## Mus musculus Skp1a – S-phase kinase-associated protein 1

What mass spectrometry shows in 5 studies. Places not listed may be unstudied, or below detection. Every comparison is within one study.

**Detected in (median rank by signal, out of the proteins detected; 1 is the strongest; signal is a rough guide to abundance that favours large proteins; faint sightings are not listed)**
- Hepa 1-6 cells | no. 430 of 4500 (1 study)
- thalamus | no. 760 of 8800 (1 study)
- muscle | no. 1000 of 3500 (1 study)
- nucleus accumbens | no. 2000 of 5400 (1 study)
- ML-1 cells | no. 2700 of 7100 (1 study)